Tyr-C8:0

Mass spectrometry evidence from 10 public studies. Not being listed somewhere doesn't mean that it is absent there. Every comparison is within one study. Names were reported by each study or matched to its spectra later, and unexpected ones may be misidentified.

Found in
- cultured cells (Bacillus subtilis) — 3 studies
- cultured cells (Bacillus cereus) — 1 study
- gill (Bathymodiolus puteoserpentis) — 1 study
- cultured cells (Escherichia coli) — 1 study
- cultured cells (Pseudomonas aeruginosa) — 1 study
- cultured cells (Pseudomonas chlororaphis) — 1 study
- cultured cells (Pseudomonas chlororaphis with Bacillus subtilis) — 1 study
- cultured cells (unidentified bacterium (cheese culture strain JB182)) — 1 study
- beverage (various beverage source organisms) — 1 study

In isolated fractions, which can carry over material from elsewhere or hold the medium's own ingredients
- cultured cells, culture medium (Megasphaera sp.) — 1 study
- cultured cells, culture medium (Parabacteroides johnsonii) — 1 study
- fermenting apple juice, particulate matter (microbial community with Malus domestica) — 1 study
- fermenting apple juice, supernatant (microbial community with Malus domestica) — 1 study